RPL18A, 60S ribosomal protein L18a, Gallus gallus

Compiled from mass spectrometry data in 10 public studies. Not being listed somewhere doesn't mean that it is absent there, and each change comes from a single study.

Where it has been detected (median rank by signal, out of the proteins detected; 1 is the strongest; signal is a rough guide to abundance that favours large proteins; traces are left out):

chondrogenic micromass culture — rank 150 of 5900 (1 study)
embryonic fibroblasts — rank 140 of 2300 (1 study)
DT40 cells — rank 200 of 4100 (1 study)
bursa of Fabricius (Gallus gallus with Reticuloendotheliosis virus) — rank 320 of 5600 (1 study)
midbrain — rank 330 of 5800 (1 study)
brain — rank 560 of 6300 (1 study)
liver — rank 450 of 3300 (2 studies, 360 to 540)
breast muscle — rank 640 of 1300 (1 study)
skeletal muscle — rank 600 of 1000 (1 study)

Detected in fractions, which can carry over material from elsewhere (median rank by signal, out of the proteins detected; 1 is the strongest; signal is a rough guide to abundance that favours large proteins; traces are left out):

DT40 cells, chromatin — rank 680 of 4200 (1 study)

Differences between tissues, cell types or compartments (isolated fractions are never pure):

migrasomes (trypsin) vs cell body [Gallus gallus embryo cells]: 2.6x higher (n=2)